== Mus musculus Dipeptidyl peptidase 1 (Ctsc) [P97821] (entries 1 to 167 of 335) ==

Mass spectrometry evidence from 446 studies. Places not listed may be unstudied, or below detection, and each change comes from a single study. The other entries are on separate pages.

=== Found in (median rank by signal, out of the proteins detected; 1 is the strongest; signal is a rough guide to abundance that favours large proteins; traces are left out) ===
* spinal cord macrophages | no. 120 of 8400 (1 study)
* alveolar macrophages | no. 110 of 4000 (1 study)
* liver-recruited macrophages | no. 140 of 4600 (1 study)
* splenic red pulp macrophages | no. 190 of 6400 (1 study)
* intestinal epithelial cells | no. 330 of 7300 (1 study)
* J774A.1 cells | no. 310 of 5900 (1 study)
* bronchoalveolar lavage fluid | no. 120 of 690 (4 studies, 71 to 270)
* bone marrow-derived dendritic cells | no. 280 of 2900 (2 studies, 270 to 290)
* macrophages | no. 400 of 5500 (2 studies, 310 to 490)
* peritoneal macrophages | no. 510 of 6800 (1 study)
* bone marrow-derived dendritic cells (Mus musculus with Murine coronavirus) | no. 340 of 2600 (1 study)
* bone marrow | no. 510 of 4900 (2 studies, 360 to 650)
* bone marrow-derived macrophages | no. 480 of 4300 (12 studies, middle half 420 to 600)
* tear fluid | no. 270 of 1300 (2 studies, 260 to 280)
* preosteoclasts | no. 570 of 5600 (1 study)
* hematopoietic stem cells | no. 560 of 5100 (2 studies, 490 to 630)
* Hoxb8-derived macrophages | no. 560 of 5100 (2 studies, 510 to 610)
* urine | no. 300 of 1300 (2 studies, 290 to 310)
* spleen | no. 690 of 5700 (12 studies, middle half 340 to 1300)
* subcutaneous white adipose tissue | no. 790 of 6900 (2 studies, 590 to 990)
* bone marrow inflammatory monocytes | no. 780 of 6700 (1 study)
* blastocyst | no. 630 of 4300 (4 studies, 540 to 2600)
* marginal zone B cells | no. 690 of 4900 (1 study)
* splenic marginal zone B cells | no. 690 of 4900 (1 study)
* mast cells | no. 820 of 6600 (1 study)
* cultured microglia | no. 860 of 7000 (1 study)
* microglia | no. 800 of 6000 (9 studies, middle half 650 to 1400)
* lineage-negative bone marrow cells | no. 680 of 4000 (1 study)
* gonadal white adipocytes | no. 940 of 7600 (1 study)
* IMG microglial cells | no. 970 of 7700 (2 studies, 810 to 1100)
* bone marrow monocytes | no. 710 of 4100 (1 study)
* gonadal white adipose tissue | no. 360 of 1000 (1 study)
* spleen T cells | no. 650 of 3300 (1 study)
* small intestine epithelium | no. 760 of 4200 (2 studies, 620 to 890)
* colon epithelium (Mus musculus with Citrobacter rodentium) | no. 920 of 6300 (1 study)
* monocytic MDSCs | no. 520 of 1900 (1 study)
* lung | no. 860 of 5000 (21 studies, middle half 580 to 1000)
* MutuDC cells | no. 1000 of 6400 (1 study)
* immortalized bone marrow-derived macrophages | no. 870 of 4400 (5 studies, 490 to 2600)
* feces (microbial community with Mus musculus) | no. 380 of 750 (1 study)
* subcutaneous adipose tissue | no. 1100 of 6200 (2 studies, 890 to 1300)
* thymus | no. 1300 of 7800 (3 studies, 1100 to 1800)
* BMA3.1A7 cells | no. 1100 of 5500 (1 study)
* neural stem cells | no. 770 of 2700 (2 studies, 460 to 1100)
* lung neutrophils | no. 930 of 4000 (2 studies, 320 to 1500)
* peritoneal exudate cells | no. 1000 of 4700 (1 study)
* jejunum | no. 1100 of 5400 (3 studies, 320 to 1500)
* cerebrospinal fluid | no. 650 of 1900 (4 studies, 590 to 710)
* brain endothelial cells | no. 1100 of 5500 (3 studies, 1100 to 2900)
* naive CD8+ T cells | no. 1100 of 4700 (2 studies, 660 to 1500)
* liver sinusoidal endothelial cells | no. 1300 of 6500 (1 study)
* small intestine | no. 1300 of 6900 (1 study)
* paw skin | no. 1300 of 6900 (2 studies, 1200 to 1400)
* amniotic fluid | no. 370 of 530 (1 study)
* saliva | no. 860 of 2700 (1 study)
* Paneth cells (Mus musculus with Salmonella enterica) | no. 1100 of 4600 (1 study)
* reprogrammed hepatocytes | no. 1000 of 3800 (1 study)
* embryo | no. 1300 of 5700 (1 study)
* neuroblastoma tumor | no. 1600 of 8200 (2 studies, 680 to 2400)
* epididymal white adipose tissue | no. 1200 of 4800 (5 studies, 970 to 2700)
* hepatocytes | no. 1100 of 3900 (3 studies, 1000 to 1800)
* γδT17 cells | no. 1400 of 6100 (1 study)
* trachea | no. 640 of 1300 (1 study)
* lung adenocarcinoma cells | no. 1400 of 5500 (1 study)
* colon (Mus musculus with Citrobacter rodentium) | no. 1300 of 4700 (1 study)
* blood plasma | no. 650 of 1200 (4 studies, 280 to 1400)
* Paneth cells | no. 1300 of 4600 (1 study)
* ileum | no. 1500 of 6100 (1 study)
* primary hepatocytes | no. 1300 of 4900 (2 studies, 1200 to 1500)
* cecal submucosal edema | no. 860 of 2100 (1 study)
* stomach | no. 1700 of 8000 (2 studies, 1200 to 2200)
* CD4+ T cells | no. 1600 of 6600 (8 studies, middle half 1400 to 1900)
* colon | no. 1200 of 3400 (11 studies, middle half 700 to 1500)
* visceral adipose tissue | no. 1600 of 6300 (2 studies, 1100 to 2000)
* CD8+ T cells | no. 1700 of 6800 (10 studies, middle half 1200 to 2000)
* immortalized macrophages | no. 1400 of 4900 (1 study)
* KP-1 cells | no. 1200 of 3600 (1 study)
* colon epithelial cells | no. 1400 of 4700 (5 studies, 780 to 2200)
* RAW264.7 cells | no. 1500 of 5100 (4 studies, 220 to 3500)
* pancreas | no. 1800 of 7400 (2 studies)
* sciatic nerve | no. 1700 of 6400 (5 studies, 1300 to 2100)
* back skin | no. 1200 of 3600 (1 study)
* liver | no. 1500 of 4900 (80 studies, middle half 1100 to 1800)
* distal colon | no. 1600 of 6000 (1 study)
* intestine | no. 1600 of 6000 (4 studies, 760 to 2400)
* pancreatic cancer cells | no. 1800 of 7100 (1 study)
* fetal liver HSPCs | no. 1300 of 3800 (1 study)
* osteoclasts | no. 1300 of 3400 (1 study)
* femur | no. 1400 of 3700 (2 studies, 660 to 2100)
* pulmonary artery smooth muscle cells | no. 1100 of 2200 (1 study)
* nucleus pulposus | no. 1500 of 4300 (1 study)
* bone marrow neutrophils | no. 1400 of 3700 (2 studies, 1400 to 1500)
* skin | no. 1200 of 2700 (3 studies, 780 to 1200)
* blood basophils | no. 1500 of 3700 (1 study)
* naive CD4+ T cells | no. 1300 of 3100 (3 studies, 850 to 2400)
* pelvis | no. 1900 of 6100 (1 study)
* pre-B cells | no. 1400 of 3100 (1 study)
* intestinal organoids | no. 1700 of 4600 (3 studies, 940 to 1700)
* Ba/F3 cells | no. 1700 of 4900 (3 studies, 850 to 2300)
* cecum | no. 1600 of 4200 (1 study)
* dorsal root ganglion macrophages | no. 1100 of 1900 (1 study)
* hematopoietic progenitor cells | no. 2100 of 6600 (1 study)
* proximal colon | no. 2000 of 5900 (1 study)
* pancreatic epithelial cells | no. 1900 of 5400 (1 study)
* AML12 cells | no. 1600 of 4100 (3 studies, 1200 to 1800)
* BV-2 cells | no. 1700 of 4300 (4 studies, 1200 to 3400)
* T cells | no. 1800 of 5100 (4 studies, 1100 to 2200)
* forearm bone | no. 2100 of 6400 (1 study)
* cancer-associated fibroblasts | no. 1900 of 5500 (1 study)
* lung tumor | no. 1900 of 5000 (2 studies, 1500 to 2200)
* B cells | no. 2100 of 6000 (3 studies, 1300 to 2500)
* forepaw | no. 1600 of 3500 (1 study)
* liver endothelial cells | no. 1700 of 4100 (1 study)
* splenic CD4+ T cells | no. 1100 of 1700 (1 study)
* aorta | no. 1800 of 4600 (2 studies, 1700 to 1900)
* kidney (Mus musculus with Mouse kidney parvovirus) | no. 1200 of 2100 (1 study)
* Hoxb8-FL cells | no. 1400 of 2600 (1 study)
* leukemia stem cells | no. 2100 of 6100 (2 studies, 1800 to 2500)
* AML cells | no. 2100 of 5600 (1 study)
* muscle | no. 1600 of 3500 (1 study)
* blood progenitor cells | no. 2500 of 8300 (1 study)
* pericytes | no. 2000 of 5000 (1 study)
* KPK cells | no. 1700 of 3700 (1 study)
* iKras PDAC cells | no. 2000 of 5100 (1 study)
* activated T cells | no. 1400 of 2300 (1 study)
* sperm | no. 1900 of 4600 (2 studies, 1300 to 2600)
* sublingual gland | no. 1800 of 3900 (1 study)
* synovial fluid | no. 1300 of 2000 (1 study)
* B16-F10 cells | no. 2500 of 7400 (1 study)
* cytotoxic T cells | no. 2400 of 6600 (5 studies, 2000 to 2400)
* spleen B cells | no. 2300 of 5900 (2 studies, 1400 to 3100)
* mIMCD-3 cells | no. 2100 of 5100 (2 studies, 1100 to 3200)
* ovary | no. 2500 of 6900 (2 studies, 2000 to 3000)
* cortical cultures | no. 2000 of 4200 (1 study)
* activated B cells | no. 2700 of 7800 (2 studies, 1200 to 4200)
* peritoneal mast cells | no. 2100 of 4700 (1 study)
* natural killer cells | no. 2100 of 4600 (2 studies, 1100 to 3100)
* adipose tissue | no. 2500 of 6500 (1 study)
* skeletal muscle | no. 2300 of 5600 (4 studies, 1800 to 3900)
* bone marrow pro/pre-B cells | no. 2000 of 4200 (1 study)
* kidney tubules | no. 2500 of 6600 (1 study)
* calvaria | no. 2100 of 4600 (1 study)
* induced regulatory T cells | no. 2000 of 3800 (1 study)
* blood myeloid cells | no. 2500 of 6000 (1 study)
* cortex | no. 2700 of 6700 (1 study)
* morula | no. 1900 of 3300 (3 studies, 920 to 2300)
* right ventricle | no. 2300 of 4900 (3 studies, 1500 to 3100)
* alveolar type 2 cells | no. 2100 of 3700 (1 study)
* kidney | no. 2700 of 6600 (11 studies, middle half 2100 to 3500)
* activated splenocytes | no. 2400 of 5000 (1 study)
* N9 microglia | no. 2800 of 6300 (1 study)
* submandibular gland | no. 2100 of 3900 (1 study)
* spinal cord stem cell cultures | no. 3100 of 7700 (1 study)
* embryonic fibroblasts | no. 2900 of 6400 (8 studies, middle half 2200 to 3800)
* T-cell blasts | no. 2300 of 4100 (1 study)
* circle of Willis | no. 2300 of 4000 (1 study)
* brown adipose tissue | no. 2600 of 5300 (6 studies, 1700 to 3200)
* preMegE bone marrow progenitors | no. 2400 of 4200 (1 study)
* intestinal crypts | no. 2300 of 4100 (1 study)
* small cell lung cancer cells | no. 2800 of 5700 (1 study)
* cortical cultures (Mus musculus with Human alphaherpesvirus 1) | no. 2400 of 4100 (1 study)
* retina | no. 3100 of 6800 (2 studies, 2500 to 3700)
* left ventricle | no. 2700 of 4900 (4 studies, 1800 to 3200)
* embryonic stem cells | no. 2900 of 5700 (6 studies, 2200 to 3600)
* heart | no. 2700 of 4700 (13 studies, middle half 2000 to 3000)
* cardiomyocytes | no. 2900 of 5500 (1 study)
* lymph node T cells | no. 3300 of 7000 (1 study)